PIP2 32:2

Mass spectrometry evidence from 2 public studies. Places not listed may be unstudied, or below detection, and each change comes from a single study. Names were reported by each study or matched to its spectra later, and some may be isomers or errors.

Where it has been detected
- brain (Mus musculus) — 1 study
- colon (Mus musculus) — 1 study
- heart (Mus musculus) — 1 study
- kidney (Mus musculus) — 1 study
- liver (Mus musculus) — 1 study
- lung (Mus musculus) — 1 study
- pancreas (Mus musculus) — 1 study
- skeletal muscle (Mus musculus) — 1 study
- small intestine (Mus musculus) — 1 study
- spleen (Mus musculus) — 1 study
- stomach (Mus musculus) — 1 study
- testis (Mus musculus) — 1 study
- white adipose tissue (Mus musculus) — 1 study
- embryonic fibroblasts (Mus musculus) — 1 study
- embryonic brain hemisphere (Mus musculus) — 1 study

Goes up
- LPIAT1 knockout vs wild type, in immortalized mouse embryonic fibroblasts: 3.6× (n=8)